**cm (Carmine, isoform A) in Drosophila melanogaster [O76928]**

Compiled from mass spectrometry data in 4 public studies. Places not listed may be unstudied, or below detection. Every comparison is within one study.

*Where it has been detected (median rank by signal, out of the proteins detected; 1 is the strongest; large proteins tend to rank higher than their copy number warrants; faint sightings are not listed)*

prepupa — rank 470 of 6900 (1 study)
larva — rank 450 of 5000 (1 study)
head — rank 3000 of 5300 (3 studies, 2600 to 3400)